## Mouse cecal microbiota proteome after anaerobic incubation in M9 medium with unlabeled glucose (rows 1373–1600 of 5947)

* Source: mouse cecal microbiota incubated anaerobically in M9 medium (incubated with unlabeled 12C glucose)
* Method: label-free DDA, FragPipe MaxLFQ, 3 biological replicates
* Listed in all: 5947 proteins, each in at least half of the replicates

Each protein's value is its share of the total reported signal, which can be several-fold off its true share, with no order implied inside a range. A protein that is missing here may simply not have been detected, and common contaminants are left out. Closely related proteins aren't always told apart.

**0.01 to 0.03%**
{"id": "Hbb-bs", "protein": "Beta-globin"}
{"id": "MGYG000321715_05182", "protein": "L-lactate dehydrogenase 1"}
{"id": "MGYG000321752_00640", "protein": "ATP-dependent 6-phosphofructokinase"}
{"id": "MGYG000321790_00790", "protein": "Reverse rubrerythrin-1"}
{"id": "MGYG000321845_00613", "protein": "Ketol-acid reductoisomerase (NADP(+))"}
{"id": "MGYG000321856_01235", "protein": "5-methyltetrahydrofolate:corrinoid/iron-sulfur protein co-methyltransferase"}
{"id": "MGYG000321863_00665", "protein": "hypothetical protein"}
{"id": "MGYG000321904_01603", "protein": "Elongation factor Tu"}
{"id": "MGYG000321949_02532", "protein": "Phosphoglycerate kinase"}
{"id": "MGYG000321986_00938", "protein": "Elongation factor Tu"}
{"id": "MGYG000321992_00488", "protein": "30S ribosomal protein S15"}
{"id": "MGYG000322016_01429", "protein": "Glyceraldehyde-3-phosphate dehydrogenase A"}
{"id": "MGYG000322035_00478", "protein": "30S ribosomal protein S4"}
{"id": "MGYG000322076_01326", "protein": "30S ribosomal protein S1"}
{"id": "MGYG000322077_01248", "protein": "Formate acetyltransferase"}
{"id": "MGYG000322262_01744", "protein": "hypothetical protein"}
{"id": "MGYG000322386_00355", "protein": "NADP-dependent malic enzyme"}
{"id": "MGYG000322408_02734", "protein": "Pyruvate, phosphate dikinase"}
{"id": "MGYG000322600_00664", "protein": "30S ribosomal protein S8"}
{"id": "MGYG000322627_01075", "protein": "Valine--tRNA ligase"}
{"id": "MGYG000322874_01466", "protein": "30S ribosomal protein S5"}
{"id": "MGYG000322878_00565", "protein": "Cysteine desulfurase IscS"}
{"id": "MGYG000322917_01748", "protein": "Aldehyde-alcohol dehydrogenase"}
{"id": "MGYG000322927_02004", "protein": "hypothetical protein"}
{"id": "MGYG000322995_02275", "protein": "Pyruvate, phosphate dikinase"}
{"id": "MGYG000323058_01994", "protein": "Lysine--tRNA ligase, heat inducible"}
{"id": "MGYG000323093_00453", "protein": "50S ribosomal protein L31 type B"}
{"id": "MGYG000323095_03175", "protein": "Mannonate dehydratase"}
{"id": "MGYG000323142_01565", "protein": "hypothetical protein"}
{"id": "MGYG000323278_00224", "protein": "Elongation factor Tu"}
{"id": "MGYG000323278_02272", "protein": "Pyruvate, phosphate dikinase"}
{"id": "MGYG000323444_02465", "protein": "Triosephosphate isomerase"}
{"id": "MGYG000323521_01022", "protein": "Lysine-sensitive aspartokinase 3"}
{"id": "MGYG000323588_01720", "protein": "hypothetical protein"}
{"id": "MGYG000323827_01276", "protein": "Elongation factor Tu"}
{"id": "MGYG000323917_00135", "protein": "HTH-type transcriptional repressor PurR"}
{"id": "MGYG000324184_01995", "protein": "Branched-chain-amino-acid aminotransferase"}
{"id": "MGYG000324226_01858", "protein": "Glycogen synthase"}
{"id": "MGYG000324470_01148", "protein": "Aspartate-semialdehyde dehydrogenase"}
{"id": "MGYG000324474_01746", "protein": "2-oxoglutarate carboxylase large subunit"}
{"id": "MGYG000324541_00009", "protein": "hypothetical protein"}
{"id": "MGYG000324673_01964", "protein": "50S ribosomal protein L13"}
{"id": "MGYG000324890_01574", "protein": "50S ribosomal protein L16"}
{"id": "MGYG000324936_02515", "protein": "hypothetical protein"}
{"id": "MGYG000324995_00501", "protein": "hypothetical protein"}
{"id": "MGYG000325004_02030", "protein": "Pyrophosphate--fructose 6-phosphate 1-phosphotransferase"}
{"id": "MGYG000325108_00196", "protein": "Transcription termination/antitermination protein NusG"}
{"id": "MGYG000325182_00761", "protein": "hypothetical protein"}
{"id": "MGYG000325310_01493", "protein": "Pyrophosphate--fructose 6-phosphate 1-phosphotransferase"}
{"id": "MGYG000325348_01051", "protein": "3-isopropylmalate dehydratase large subunit"}
{"id": "MGYG000325369_00278", "protein": "NAD-specific glutamate dehydrogenase"}
{"id": "MGYG000325436_01378", "protein": "ATP-dependent RNA helicase DeaD"}
{"id": "MGYG000325446_02094", "protein": "Transcription termination/antitermination protein NusA"}
{"id": "MGYG000325475_01825", "protein": "Fumarate reductase iron-sulfur subunit"}
{"id": "MGYG000325485_00948", "protein": "Phosphoserine aminotransferase"}
{"id": "MGYG000325575_00557", "protein": "Serine--tRNA ligase"}
{"id": "MGYG000325617_01618", "protein": "ATP-dependent Clp protease ATP-binding subunit ClpC"}
{"id": "MGYG000325666_00306", "protein": "2-oxoglutarate carboxylase large subunit"}
{"id": "MGYG000325666_00670", "protein": "N-acetyl-gamma-glutamyl-phosphate reductase"}
{"id": "MGYG000325711_02379", "protein": "Phosphoribosylamine--glycine ligase"}
{"id": "MGYG000325983_01350", "protein": "Inositol 2-dehydrogenase/D-chiro-inositol 3-dehydrogenase"}
{"id": "MGYG000326080_01787", "protein": "Oxidoreductase UcpA"}
{"id": "MGYG000326176_00885", "protein": "hypothetical protein"}
{"id": "MGYG000326238_03010", "protein": "hypothetical protein"}
{"id": "MGYG000326448_01019", "protein": "hypothetical protein"}
{"id": "MGYG000326574_00153", "protein": "hypothetical protein"}
{"id": "MGYG000326778_00017", "protein": "NAD-dependent protein deacetylase"}
{"id": "MGYG000326778_00352", "protein": "Glucitol operon repressor"}
{"id": "MGYG000327170_01801", "protein": "Dipeptidyl-peptidase 5"}
{"id": "MGYG000327301_00169", "protein": "hypothetical protein"}
{"id": "MGYG000327779_01920", "protein": "hypothetical protein"}
{"id": "MGYG000327919_02821", "protein": "3-hydroxybutyryl-CoA dehydrogenase"}
{"id": "MGYG000328454_00944", "protein": "putative protein"}
{"id": "MGYG000328483_01255", "protein": "Glutamate 5-kinase 1"}
{"id": "MGYG000328581_01161", "protein": "N-succinylornithine carbamoyltransferase"}
{"id": "MGYG000328639_03237", "protein": "Elongation factor Tu"}
{"id": "MGYG000328771_02137", "protein": "50S ribosomal protein L18"}
{"id": "MGYG000328957_00916", "protein": "hypothetical protein"}
{"id": "MGYG000328957_01383", "protein": "10 kDa chaperonin 1"}
{"id": "MGYG000329314_00906", "protein": "Elongation factor Ts"}
{"id": "MGYG000329698_02432", "protein": "ATP synthase subunit beta, sodium ion specific"}
{"id": "MGYG000329752_00892", "protein": "Chaperone protein DnaK"}
{"id": "MGYG000329929_02927", "protein": "Pyrophosphate--fructose 6-phosphate 1-phosphotransferase"}
{"id": "MGYG000329959_00021", "protein": "50S ribosomal protein L2"}
{"id": "MGYG000330247_01897", "protein": "Elongation factor Tu"}
{"id": "MGYG000330396_01258", "protein": "hypothetical protein"}
{"id": "MGYG000330555_01776", "protein": "hypothetical protein"}
{"id": "MGYG000330613_02717", "protein": "Lactose transport system permease protein LacF"}
{"id": "MGYG000330613_02733", "protein": "Alanine--tRNA ligase"}
{"id": "MGYG000330635_01326", "protein": "KHG/KDPG aldolase"}
{"id": "MGYG000330882_00227", "protein": "Anaerobic ribonucleoside-triphosphate reductase"}
{"id": "MGYG000331010_01291", "protein": "Formate-dependent phosphoribosylglycinamide formyltransferase"}
{"id": "MGYG000331124_01399", "protein": "30S ribosomal protein S16"}
{"id": "MGYG000331201_00660", "protein": "Protein GrpE"}
{"id": "MGYG000331676_00477", "protein": "hypothetical protein"}
{"id": "MGYG000331876_01416", "protein": "Tol-Pal system protein TolQ"}
{"id": "MGYG000331890_00416", "protein": "hypothetical protein"}
{"id": "MGYG000332220_01401", "protein": "Phosphoserine aminotransferase"}
{"id": "MGYG000332227_00628", "protein": "Glycogen phosphorylase"}
{"id": "MGYG000332227_01750", "protein": "Translation initiation factor IF-2"}
{"id": "MGYG000332669_03025", "protein": "hypothetical protein"}
{"id": "MGYG000333058_02355", "protein": "30S ribosomal protein S15"}
{"id": "MGYG000333189_01126", "protein": "50S ribosomal protein L1"}
{"id": "MGYG000333347_00077", "protein": "Threonine synthase"}
{"id": "MGYG000333766_01764", "protein": "Acyl-CoA dehydrogenase, short-chain specific"}
{"id": "MGYG000333842_01435", "protein": "hypothetical protein"}
{"id": "MGYG000334220_01325", "protein": "hypothetical protein"}
{"id": "MGYG000334220_01403", "protein": "Xaa-Pro aminopeptidase"}
{"id": "MGYG000334418_00403", "protein": "Outer membrane protein 40"}
{"id": "MGYG000334892_02517", "protein": "hypothetical protein"}
{"id": "MGYG000337217_01639", "protein": "Acetyl-CoA acetyltransferase"}
{"id": "MGYG000337441_00795", "protein": "V-type sodium ATPase subunit B"}
{"id": "MGYG000338313_00355", "protein": "Glyceraldehyde-3-phosphate dehydrogenase"}
{"id": "MGYG000338560_00180", "protein": "ATP synthase subunit alpha"}
{"id": "MGYG000339352_00582", "protein": "Formyl-CoA:oxalate CoA-transferase"}
{"id": "MGYG000340524_02859", "protein": "Formate acetyltransferase"}
{"id": "MGYG000340547_01102", "protein": "Prolyl endopeptidase"}
{"id": "MGYG000340714_02742", "protein": "50S ribosomal protein L6"}
{"id": "MGYG000340874_01037", "protein": "Glycogen phosphorylase"}
{"id": "MGYG000341129_00911", "protein": "50S ribosomal protein L3"}
{"id": "MGYG000341404_00815", "protein": "50S ribosomal protein L7/L12"}
{"id": "MGYG000341421_01709", "protein": "hypothetical protein"}
{"id": "MGYG000342236_00909", "protein": "50S ribosomal protein L9"}
{"id": "MGYG000342358_00136", "protein": "L-arabinose transport system permease protein AraQ"}
{"id": "MGYG000343033_01254", "protein": "Bifunctional purine biosynthesis protein PurH"}
{"id": "MGYG000343033_01369", "protein": "Phosphoribosylaminoimidazole-succinocarboxamide synthase"}
{"id": "MGYG000343033_01885", "protein": "Acetylornithine aminotransferase"}
{"id": "MGYG000343614_00424", "protein": "Dihydroxy-acid dehydratase"}
{"id": "MGYG000343620_00094", "protein": "hypothetical protein"}
{"id": "MGYG000344531_00366", "protein": "Oligosaccharides import ATP-binding protein MsmX"}
{"id": "MGYG000345326_02006", "protein": "Triosephosphate isomerase"}
{"id": "MGYG000345500_00013", "protein": "Fructose-bisphosphate aldolase"}
{"id": "MGYG000345990_00540", "protein": "Nitric oxide reductase"}
{"id": "MGYG000346535_01503", "protein": "Beta-glucosidase BoGH3B"}
{"id": "MGYG000347642_01635", "protein": "Fumarate hydratase class I, aerobic"}
{"id": "MGYG000348852_02194", "protein": "NAD(P)-specific glutamate dehydrogenase"}
{"id": "MGYG000349507_00775", "protein": "hypothetical protein"}
{"id": "MGYG000349595_00128", "protein": "Protein RecA"}
{"id": "MGYG000349595_00518", "protein": "Ribosome maturation factor RimP"}
{"id": "MGYG000349978_00975", "protein": "hypothetical protein"}
{"id": "MGYG000350713_02232", "protein": "Formate--tetrahydrofolate ligase"}
{"id": "MGYG000351352_00676", "protein": "hypothetical protein"}
{"id": "MGYG000354815_01099", "protein": "Myo-inositol 2-dehydrogenase"}
{"id": "MGYG000355100_02107", "protein": "LL-diaminopimelate aminotransferase"}
{"id": "MGYG000355589_01043", "protein": "Tryptophan synthase beta chain"}
{"id": "MGYG000355589_02806", "protein": "Glutamine synthetase"}
{"id": "MGYG000356465_02050", "protein": "ATP-dependent RNA helicase DeaD"}
{"id": "MGYG000357520_01157", "protein": "5-dehydro-2-deoxygluconokinase"}
{"id": "MGYG000358854_02829", "protein": "Elongation factor Tu"}
{"id": "MGYG000359955_02112", "protein": "ATP synthase subunit alpha"}
{"id": "MGYG000360337_00908", "protein": "Elongation factor P"}
{"id": "MGYG000360617_00954", "protein": "50S ribosomal protein L4"}
{"id": "MGYG000360627_01617", "protein": "Signal recognition particle protein"}
{"id": "MGYG000363484_02168", "protein": "Ribonuclease R"}
{"id": "MGYG000365983_00068", "protein": "30S ribosomal protein S13"}
{"id": "MGYG000366384_01984", "protein": "Trigger factor"}
{"id": "MGYG000368101_00950", "protein": "RNA polymerase sigma factor SigA"}
{"id": "MGYG000368129_00350", "protein": "2-oxoglutarate oxidoreductase subunit KorB"}
{"id": "MGYG000369150_01393", "protein": "hypothetical protein"}
{"id": "MGYG000370497_01105", "protein": "Energy-dependent translational throttle protein EttA"}
{"id": "MGYG000370709_03326", "protein": "hypothetical protein"}
{"id": "MGYG000370753_01241", "protein": "Leucine--tRNA ligase"}
{"id": "MGYG000373188_02129", "protein": "Cysteine synthase"}
{"id": "MGYG000373776_00735", "protein": "50S ribosomal protein L9"}
{"id": "MGYG000374319_00312", "protein": "hypothetical protein"}
{"id": "MGYG000374459_02903", "protein": "UDP-3-O-acyl-N-acetylglucosamine deacetylase"}
{"id": "MGYG000374692_00963", "protein": "hypothetical protein"}
{"id": "MGYG000375035_03373", "protein": "Triosephosphate isomerase"}
{"id": "MGYG000375169_00994", "protein": "Maltodextrin phosphorylase"}
{"id": "MGYG000375932_01372", "protein": "hypothetical protein"}
{"id": "MGYG000376435_01951", "protein": "Ribosome hibernation promotion factor"}
{"id": "MGYG000378259_00433", "protein": "50S ribosomal protein L2"}
{"id": "MGYG000378432_00083", "protein": "NADPH-Fe(3+) oxidoreductase subunit alpha"}
{"id": "MGYG000379898_01225", "protein": "2,3,4,5-tetrahydropyridine-2,6-dicarboxylate N-acetyltransferase"}
{"id": "MGYG000380121_01021", "protein": "Multiple sugar-binding periplasmic receptor ChvE"}
{"id": "MGYG000380121_01247", "protein": "Triosephosphate isomerase"}
{"id": "MGYG000380719_00443", "protein": "hypothetical protein"}
{"id": "MGYG000380719_01967", "protein": "Glycine--tRNA ligase"}
{"id": "MGYG000380838_00705", "protein": "D-lactate dehydrogenase"}
{"id": "MGYG000382926_00526", "protein": "hypothetical protein"}
{"id": "MGYG000384320_01628", "protein": "hypothetical protein"}
{"id": "MGYG000384603_00471", "protein": "putative protein YxeI"}
{"id": "MGYG000385947_01476", "protein": "Ribosome-recycling factor"}
{"id": "MGYG000386891_02141", "protein": "50S ribosomal protein L2"}
{"id": "MGYG000386992_00090", "protein": "4-hydroxy-2-oxovalerate aldolase"}
{"id": "MGYG000387077_00012", "protein": "Proline--tRNA ligase"}
{"id": "MGYG000388288_02133", "protein": "dTDP-4-dehydrorhamnose reductase"}
{"id": "MGYG000388497_00476", "protein": "30S ribosomal protein S4"}
{"id": "MGYG000388537_00101", "protein": "Deoxyribose-phosphate aldolase"}
{"id": "MGYG000388758_02206", "protein": "50S ribosomal protein L10"}
{"id": "MGYG000390387_00413", "protein": "Elongation factor Tu"}
{"id": "MGYG000390475_03118", "protein": "hypothetical protein"}
{"id": "MGYG000390502_01554", "protein": "hypothetical protein"}
{"id": "MGYG000392890_00931", "protein": "hypothetical protein"}
{"id": "MGYG000393056_00480", "protein": "hypothetical protein"}
{"id": "MGYG000393345_00445", "protein": "N5-carboxyaminoimidazole ribonucleotide mutase"}
{"id": "MGYG000393516_00633", "protein": "Transcription termination/antitermination protein NusG"}
{"id": "MGYG000393583_03639", "protein": "Signal recognition particle protein"}
{"id": "MGYG000393743_01451", "protein": "Adenine phosphoribosyltransferase"}
{"id": "MGYG000393969_00621", "protein": "Histidinol-phosphate aminotransferase"}
{"id": "MGYG000399117_00814", "protein": "Histidine biosynthesis bifunctional protein HisIE"}
{"id": "MGYG000400066_02176", "protein": "30S ribosomal protein S1"}
{"id": "MGYG000402982_01577", "protein": "Propionyl-CoA carboxylase beta chain"}
{"id": "MGYG000405015_01489", "protein": "Elongation factor G"}
{"id": "MGYG000405774_01284", "protein": "3-isopropylmalate dehydrogenase"}
{"id": "MGYG000407175_00483", "protein": "Phosphoenolpyruvate carboxykinase (ATP)"}
{"id": "MGYG000407455_00949", "protein": "Phosphoenolpyruvate-protein phosphotransferase"}
{"id": "MGYG000407556_02068", "protein": "Chaperone protein DnaK"}
{"id": "MGYG000408687_01741", "protein": "hypothetical protein"}
{"id": "MGYG000409028_01616", "protein": "UDP-3-O-acyl-N-acetylglucosamine deacetylase"}
{"id": "MGYG000409073_00927", "protein": "Chaperone protein ClpB"}
{"id": "MGYG000409073_01157", "protein": "Membrane lipoprotein TpN32"}
{"id": "MGYG000410611_00930", "protein": "Phosphoenolpyruvate-protein phosphotransferase"}
{"id": "MGYG000411659_00154", "protein": "Phosphoenolpyruvate carboxykinase (ATP)"}
{"id": "MGYG000411869_00855", "protein": "Uridylate kinase"}
{"id": "MGYG000411988_01752", "protein": "Transcription termination factor Rho"}
{"id": "MGYG000412828_00202", "protein": "DNA-directed RNA polymerase subunit alpha"}
{"id": "MGYG000419878_03116", "protein": "30S ribosomal protein S7"}
{"id": "MGYG000425378_01432", "protein": "D-3-phosphoglycerate dehydrogenase"}
{"id": "MGYG000427088_00995", "protein": "30S ribosomal protein S5"}
{"id": "MGYG000427327_00066", "protein": "Serine hydroxymethyltransferase"}
{"id": "MGYG000427327_01165", "protein": "Ribonuclease R"}
{"id": "MGYG000427541_02354", "protein": "hypothetical protein"}
{"id": "MGYG000427768_01949", "protein": "Glyceraldehyde-3-phosphate dehydrogenase A"}
{"id": "MGYG000428623_02354", "protein": "NADH-quinone oxidoreductase subunit I"}
{"id": "MGYG000433410_03033", "protein": "30S ribosomal protein S4"}
{"id": "MGYG000434146_01719", "protein": "UDP-glucose 4-epimerase"}
{"id": "MGYG000434146_02515", "protein": "Elongation factor G"}